Chlorocebus sabaeus NOP2 – SAM_MT_RSMB_NOP domain-containing protein [A0A0D9RDI1]

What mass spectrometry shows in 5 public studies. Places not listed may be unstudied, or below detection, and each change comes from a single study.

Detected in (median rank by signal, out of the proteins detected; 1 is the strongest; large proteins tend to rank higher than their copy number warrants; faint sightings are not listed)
- COS-7 cells [#360 of 7900 (1 study)]
- Vero E6 cells [#730 of 5100 (2 studies, 440 to 1000)]
- Vero E6 cells (Chlorocebus sabaeus with Severe acute respiratory syndrome coronavirus 2) [#790 of 4300 (4 studies, 290 to 1000)]